## LIM domain containing preferred translocation partner in lipoma (lpp) in Xenopus tropicalis

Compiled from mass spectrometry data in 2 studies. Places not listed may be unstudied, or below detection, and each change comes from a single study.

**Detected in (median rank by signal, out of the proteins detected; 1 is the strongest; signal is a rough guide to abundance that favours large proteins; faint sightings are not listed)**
- toe tip with claw  rank 920 of 2100 (1 study)
- toe tip  rank 1000 of 2300 (1 study)
- back skin  rank 1000 of 2100 (1 study)
- embryo  rank 1300 of 1900 (1 study)